# Homo sapiens NAPRT (Nicotinate phosphoribosyltransferase) (entries 1 to 256 of 768)

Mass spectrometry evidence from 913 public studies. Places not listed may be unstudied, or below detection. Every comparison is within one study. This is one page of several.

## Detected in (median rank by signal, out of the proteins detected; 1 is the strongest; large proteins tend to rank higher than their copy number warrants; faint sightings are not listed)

• jejunal mucosa | no. 62 of 6400 (1 study)
• jejunal enterocytes | no. 120 of 6200 (1 study)
• lung airway cells | no. 63 of 1500 (1 study)
• jejunal enteroids | no. 170 of 6700 (1 study)
• pancreatic cancer cell lines | no. 190 of 3500 (1 study)
• TT cells | no. 400 of 8100 (1 study)
• primary hepatocytes | no. 320 of 4900 (3 studies, 320 to 490)
• kidney tubulointerstitium | no. 390 of 6800 (1 study)
• intervertebral disc | no. 180 of 1400 (1 study)
• intestinal epithelial cell monolayers | no. 360 of 5500 (1 study)
• tear fluid and conjunctival cells | no. 170 of 1100 (1 study)
• JJN-3 cells | no. 480 of 8400 (1 study)
• small intestine epithelium | no. 160 of 890 (1 study)
• blood neutrophils | no. 350 of 3800 (9 studies, middle half 280 to 480)
• SK-BR-3 cells | no. 450 of 5600 (3 studies, 320 to 1100)
• kidney tubules | no. 450 of 5000 (1 study)
• blood | no. 200 of 950 (3 studies, 180 to 340)
• red blood cells | no. 150 of 550 (7 studies, 70 to 240)
• hepatocytes | no. 390 of 3500 (7 studies, 190 to 830)
• patient-derived tumoroids | no. 560 of 6600 (1 study)
• neutrophils | no. 390 of 3100 (4 studies, 310 to 960)
• LM3 cells | no. 520 of 5300 (1 study)
• cerebral thrombus | no. 170 of 530 (1 study)
• liver | no. 500 of 4700 (21 studies, middle half 400 to 720)
• bile | no. 330 of 2000 (2 studies, 300 to 360)
• enteroids | no. 590 of 6300 (1 study)
• skull bone marrow | no. 520 of 4300 (1 study)
• tear fluid | no. 400 of 2400 (7 studies, 160 to 1200)
• NUGC cells | no. 390 of 2200 (1 study)
• UPMM2 cells | no. 450 of 3000 (1 study)
• ocular surface | no. 330 of 1600 (1 study)
• choroid plexus organoids | no. 700 of 6300 (1 study)
• epidermis | no. 440 of 2400 (2 studies, 380 to 500)
• reticulocytes | no. 310 of 1200 (1 study)
• prostate tumor orthograft (Homo sapiens with Mus musculus) | no. 510 of 3000 (1 study)
• LP-1 cells | no. 870 of 8100 (1 study)
• monocytes | no. 520 of 2900 (4 studies, 280 to 620)
• SCaBER cells | no. 720 of 5400 (1 study)
• vertebra bone marrow | no. 730 of 5400 (1 study)
• THP-1 macrophages | no. 560 of 3200 (11 studies, middle half 450 to 820)
• infected red blood cells (Plasmodium falciparum with Homo sapiens) | no. 440 of 1900 (1 study)
• kidney cortex | no. 700 of 4600 (2 studies, 600 to 790)
• bone marrow reticulocytes | no. 430 of 1700 (1 study)
• low-density neutrophils | no. 590 of 3200 (1 study)
• thrombus | no. 440 of 1800 (2 studies, 220 to 660)
• liver metastasis | no. 880 of 7000 (1 study)
• intervertebral disc (Homo sapiens with Mycobacterium tuberculosis) | no. 390 of 1400 (1 study)
• colon mucosa | no. 650 of 3700 (4 studies, 390 to 1100)
• OE19 cells | no. 610 of 3200 (1 study)
• UPMD2 cells | no. 610 of 3200 (1 study)
• SW1463 cells | no. 1000 of 8600 (1 study)
• uterine fluid | no. 540 of 2400 (1 study)
• colon goblet cells | no. 900 of 6800 (1 study)
• drain fluid | no. 420 of 1500 (1 study)
• Panc 10.05 cells | no. 810 of 5500 (1 study)
• gingival crevicular fluid (Homo sapiens with microbial community) | no. 540 of 2500 (1 study)
• small airway | no. 570 of 2600 (1 study)
• skin organoid epidermis | no. 930 of 7100 (1 study)
• platelets | no. 620 of 3100 (7 studies, 460 to 1000)
• kidney | no. 600 of 2900 (9 studies, middle half 560 to 1400)
• leukemic stem/progenitor cells | no. 1000 of 7800 (1 study)
• AML blasts | no. 860 of 5800 (2 studies, 830 to 880)
• rectal cancer | no. 720 of 4000 (1 study)
• gastric tumor tissue | no. 440 of 1500 (1 study)
• gingival crevicular fluid | no. 350 of 880 (1 study)
• OE33 cells | no. 800 of 4600 (2 studies, 760 to 840)
• CD34+ hematopoietic stem/progenitor cells | no. 990 of 7000 (1 study)
• blood platelets | no. 600 of 2600 (4 studies, 510 to 970)
• intestinal organoid monolayers (Homo sapiens with microbial community) | no. 950 of 6300 (1 study)
• vertebra | no. 910 of 5700 (1 study)
• OCI-AML2 cells | no. 880 of 5200 (2 studies, 870 to 880)
• DU145 cells | no. 950 of 6200 (2 studies, 690 to 1200)
• honeycomb cyst airway | no. 720 of 3500 (1 study)
• pancreatic ductal adenocarcinoma xenograft (Homo sapiens with Mus musculus) | no. 640 of 2800 (1 study)
• NCM460 cells | no. 450 of 1300 (1 study)
• UPMM3 cells | no. 700 of 3200 (1 study)
• CaOV3 cells | no. 880 of 5000 (1 study)
• THP-1 macrophages (Homo sapiens with Vaccinia virus) | no. 1100 of 7200 (1 study)
• RPMI-8226 cells | no. 880 of 4900 (3 studies, 770 to 1500)
• Calu-3 cells (Homo sapiens with Severe acute respiratory syndrome coronavirus 2) | no. 1100 of 7400 (4 studies, 550 to 1600)
• monocytes (Homo sapiens with Zika virus) | no. 680 of 2800 (1 study)
• metastatic tumor | no. 590 of 2100 (1 study)
• NCI-H1568 cells | no. 1100 of 7200 (1 study)
• duodenum | no. 480 of 1300 (2 studies, 460 to 500)
• hepatocyte spheroids | no. 750 of 3200 (3 studies, 350 to 1500)
• skull | no. 860 of 4200 (2 studies, 740 to 980)
• mobilized peripheral blood CD34+ cells | no. 1200 of 8300 (1 study)
• germinal vesicle oocytes | no. 1000 of 6000 (1 study)
• OCI-AML5 cells | no. 1000 of 5900 (1 study)
• skin dermal-epidermal junction | no. 410 of 920 (1 study)
• pelvis | no. 990 of 5400 (1 study)
• pancreatic tumor | no. 970 of 5100 (4 studies, 880 to 2500)
• peripheral blood AML blasts | no. 1000 of 5500 (1 study)
• ileum | no. 810 of 3500 (1 study)
• SIG-M5 cells | no. 1000 of 5800 (1 study)
• 2-cell embryo | no. 1100 of 6100 (1 study)
• MV4-11 cells | no. 1100 of 6300 (6 studies, 550 to 2300)
• intestine | no. 690 of 2400 (2 studies, 420 to 960)
• cultured cancer cells | no. 1300 of 8300 (1 study)
• sonicate fluid | no. 450 of 1000 (1 study)
• RERF-LC-KJ cells | no. 820 of 3300 (1 study)
• surgical drain fluid | no. 590 of 1700 (1 study)
• NCI-H2030 cells | no. 1100 of 5600 (2 studies, 990 to 1200)
• ML-2 cells | no. 1100 of 5800 (1 study)
• peripheral blood leukemia cells | no. 1100 of 5600 (3 studies, 990 to 1200)
• SW1990 cells | no. 1200 of 7000 (1 study)
• KBM-7 cells | no. 1300 of 7500 (1 study)
• CD34+ bone marrow cells | no. 940 of 4100 (1 study)
• retinal pigment epithelium | no. 1200 of 7100 (1 study)
• H460 cells | no. 1200 of 6500 (1 study)
• epithelium overlying fibroblastic foci | no. 740 of 2500 (1 study)
• medulloblastoma tumor | no. 1300 of 8300 (1 study)
• BT-474 cells | no. 1100 of 5800 (4 studies, 420 to 1400)
• skin mast cells | no. 800 of 2900 (1 study)
• pancreatic tumor epithelium | no. 840 of 3200 (1 study)
• tubulointerstitium | no. 540 of 1300 (1 study)
• bone marrow | no. 930 of 3800 (2 studies, 890 to 970)
• decidua | no. 650 of 1900 (1 study)
• saliva | no. 440 of 860 (4 studies, 290 to 560)
• BT-20 cells | no. 1200 of 6000 (2 studies, 510 to 1800)
• colon | no. 990 of 4300 (8 studies, middle half 930 to 1200)
• thoracic aorta | no. 1200 of 6800 (1 study)
• SU.86.86 cells | no. 1300 of 7900 (1 study)
• colorectal adenoma | no. 1100 of 5200 (2 studies, 960 to 1200)
• dermal interstitial fluid | no. 540 of 1300 (1 study)
• pelvis bone marrow | no. 1100 of 5500 (1 study)
• AML cells | no. 1100 of 5400 (2 studies, 1000 to 1200)
• THP-1 cells | no. 1000 of 4400 (20 studies, middle half 370 to 1400)
• mural thrombus | no. 640 of 1700 (1 study)
• nasal epithelium ALI culture | no. 1000 of 4300 (1 study)
• MDA-MB-415 cells | no. 990 of 4000 (1 study)
• Ewing sarcoma xenograft tumors (Homo sapiens with Mus musculus) | no. 1200 of 5600 (1 study)
• adipose tissue mast cells | no. 850 of 3000 (1 study)
• MEG-01 cells | no. 1300 of 7300 (2 studies, 1300 to 1400)
• nasal secretions | no. 590 of 1400 (1 study)
• hematopoietic stem cells | no. 940 of 3500 (1 study)
• AsPC-1 cells | no. 1000 of 4000 (3 studies, 850 to 1400)
• colorectal tumor | no. 1000 of 4000 (5 studies, 530 to 2600)
• PNT1A cells | no. 1200 of 5300 (1 study)
• EGI-1 cells | no. 1200 of 5800 (1 study)
• HT-29 cells | no. 1400 of 7100 (6 studies, 930 to 3800)
• ovarian tumor | no. 1400 of 7300 (3 studies, 1400 to 1600)
• Capan-2 cells | no. 790 of 2400 (3 studies, 640 to 1400)
• HEL92.1.7 cells | no. 1200 of 5800 (1 study)
• Kasumi-1 cells | no. 1100 of 4500 (3 studies, 680 to 2300)
• nasal epithelium ALI culture (Homo sapiens with Severe acute respiratory syndrome coronavirus 2) | no. 1100 of 4300 (1 study)
• ovarian carcinoma | no. 1100 of 4400 (1 study)
• THP-1 cells (Homo sapiens with Mycobacterium marinum) | no. 910 of 3100 (1 study)
• SKM-1 cells | no. 1300 of 6000 (1 study)
• lung tumor | no. 1300 of 5700 (4 studies, 670 to 2600)
• iPSC-derived microglia | no. 1300 of 6500 (3 studies, 920 to 2500)
• NCI-H838 cells | no. 930 of 3100 (1 study)
• LNCaP cells | no. 1200 of 5000 (8 studies, middle half 990 to 1400)
• pancreatic stellate cells | no. 1100 of 4200 (1 study)
• bile duct | no. 1100 of 4600 (1 study)
• MD55A3 cells | no. 1500 of 7700 (1 study)
• U937 cells | no. 1200 of 5400 (6 studies, 490 to 1800)
• peripheral blood mononuclear cells | no. 1300 of 5900 (5 studies, 560 to 1800)
• lentoid bodies | no. 1600 of 8700 (1 study)
• tumor interstitial fluid | no. 810 of 2200 (1 study)
• iris | no. 900 of 2800 (1 study)
• H292 cells | no. 700 of 1700 (1 study)
• HPAF-II cells | no. 890 of 2700 (3 studies, 430 to 1300)
• urinary bladder | no. 1200 of 4600 (1 study)
• organotypic epidermis | no. 1400 of 6700 (1 study)
• peripheral blood leukocytes | no. 1100 of 4100 (1 study)
• cancer cell lines | no. 1400 of 6600 (1 study)
• Mono-Mac-6 cells | no. 1300 of 6000 (1 study)
• esophagus | no. 1000 of 3400 (5 studies, 670 to 1500)
• intermediate monocytes | no. 1100 of 4100 (1 study)
• THP-1 cells (Homo sapiens with Semliki Forest virus) | no. 1200 of 4900 (1 study)
• LOUCY cells | no. 1000 of 3600 (1 study)
• OVCAR-8 cells | no. 1400 of 6000 (3 studies, 1100 to 2500)
• U1 cells (Homo sapiens with Human immunodeficiency virus 1) | no. 1400 of 6400 (1 study)
• HEL cells | no. 1300 of 5500 (1 study)
• carotid atherosclerotic plaque | no. 1200 of 4400 (1 study)
• VCaP cells | no. 1400 of 6300 (2 studies, 1100 to 1700)
• alveoli | no. 670 of 1400 (1 study)
• SeAx cells | no. 1100 of 3500 (1 study)
• ME-1 cells | no. 1400 of 5800 (1 study)
• MUTZ-3 cells | no. 1200 of 4200 (1 study)
• RT-112 cells | no. 910 of 2600 (2 studies, 770 to 1100)
• PL45 cells | no. 900 of 2500 (1 study)
• lung | no. 1000 of 3200 (8 studies, middle half 850 to 1100)
• LNCaP AI cells | no. 1500 of 6700 (1 study)
• HUVEC-CS cells | no. 1400 of 5900 (1 study)
• glomeruli | no. 790 of 1900 (3 studies, 360 to 870)
• dermis | no. 920 of 2500 (2 studies, 330 to 1500)
• Calu-3 cells | no. 1600 of 7400 (2 studies, 690 to 2500)
• SET-2 cells | no. 1400 of 5900 (1 study)
• glomerulus | no. 790 of 1900 (3 studies, 780 to 1300)
• KM12C cells | no. 1500 of 6800 (1 study)
• stratum corneum | no. 1100 of 3500 (1 study)
• tumor | no. 1500 of 6200 (1 study)
• H441 cells | no. 1600 of 7700 (2 studies)
• Merkel cell carcinoma xenograft tumor (Homo sapiens with Mus musculus) | no. 1900 of 11000 (1 study)
• CFPAC-1 cells | no. 860 of 2200 (2 studies, 590 to 1100)
• UT-7 cells | no. 1400 of 5900 (1 study)
• HaCaT cells | no. 1600 of 7500 (4 studies, 1300 to 2900)
• CD4+CCR6+ T cells | no. 1300 of 5000 (1 study)
• memory T cells | no. 1400 of 5500 (1 study)
• monocyte-derived macrophages | no. 1400 of 5700 (7 studies, 960 to 1600)
• synovial membrane | no. 1600 of 7000 (1 study)
• ileal surface epithelium | no. 610 of 1100 (1 study)
• bone marrow leukemic blasts | no. 880 of 2200 (1 study)
• liver spheroids | no. 1200 of 3700 (2 studies, 800 to 1500)
• terminal ileum | no. 740 of 1500 (1 study)
• skin | no. 1100 of 3400 (10 studies, middle half 900 to 1200)
• chronic lymphocytic leukemia cells | no. 1200 of 3800 (3 studies, 780 to 1900)
• naive T cells | no. 1400 of 5400 (1 study)
• lymph node perfusate | no. 740 of 1500 (1 study)
• transplanted colon organoids | no. 1300 of 4700 (1 study)
• lung adenocarcinoma | no. 1400 of 4800 (2 studies, 620 to 2100)
• sputum | no. 920 of 2200 (2 studies, 850 to 980)
• subcutaneous adipose tissue | no. 1100 of 3100 (4 studies, 810 to 1800)
• naive B cells | no. 840 of 1800 (1 study)
• skin tumor | no. 1600 of 6500 (1 study)
• Huh-7 Lunet cells | no. 1000 of 2700 (1 study)
• HBEC3-KT cells | no. 1300 of 4600 (1 study)
• mature monocyte-derived dendritic cells | no. 1200 of 3800 (1 study)
• LS1034 cells | no. 1800 of 7900 (1 study)
• JSQ-3 cells | no. 1100 of 3300 (1 study)
• 3D bone model | no. 1200 of 3300 (1 study)
• semen | no. 850 of 1800 (1 study)
• SW480 cells | no. 1700 of 6900 (7 studies, 1300 to 3200)
• pancreatic stroma | no. 1500 of 5300 (1 study)
• SW1710 cells | no. 1000 of 2500 (1 study)
• breast tumor | no. 1200 of 3700 (8 studies, middle half 840 to 1600)
• melanoma | no. 1600 of 6100 (2 studies, 1400 to 1800)
• iPSC-derived macrophages | no. 1500 of 5300 (3 studies, 1200 to 2000)
• thyroid | no. 920 of 2000 (2 studies, 560 to 1300)
• Hep3B2.1-7 cells | no. 1700 of 6600 (1 study)
• stem cell-derived cardiomyocyte aggregates | no. 1300 of 4000 (1 study)
• OECM-1 cells | no. 1700 of 6700 (1 study)
• mature monocyte-derived dendritic cells (Homo sapiens with human herpesvirus 2) | no. 1300 of 3800 (1 study)
• circulating osteoprogenitor cells | no. 1100 of 2900 (1 study)
• T24 cells | no. 1800 of 7700 (2 studies, 1800 to 1900)
• urine | no. 990 of 2300 (4 studies, 640 to 1600)
• adipocytes | no. 1300 of 3700 (2 studies, 650 to 1900)
• iPSC-derived retinal pigment epithelium | no. 1800 of 7600 (1 study)
• placenta barrier model | no. 1800 of 7000 (1 study)
• prostate | no. 1100 of 2500 (3 studies, 980 to 1400)
• DLD-1 cells | no. 1400 of 4200 (8 studies, middle half 1200 to 1500)
• SK-OV-3 cells | no. 1400 of 4400 (4 studies, 780 to 1800)
• colon submucosa/wall | no. 1200 of 3000 (1 study)
• pancreatic duct-like organoids | no. 1500 of 5200 (2 studies, 1200 to 1800)
• mature monocyte-derived dendritic cells (Homo sapiens with human herpesvirus 1) | no. 1300 of 3800 (1 study)
• HepaRG cells | no. 1000 of 2200 (3 studies, 820 to 1000)
• microglia | no. 1800 of 7200 (1 study)
• visceral adipose tissue | no. 1000 of 2300 (3 studies, 540 to 1600)
• monocyte-derived mature dendritic cells | no. 1300 of 3900 (1 study)
• aortic valve | no. 1300 of 3800 (1 study)
• ascending colon | no. 1000 of 2300 (1 study)
• macrophages | no. 1300 of 3600 (2 studies, 1100 to 1500)
• OCI cells | no. 1100 of 2600 (1 study)
• coronary artery endothelial cells | no. 1500 of 4800 (1 study)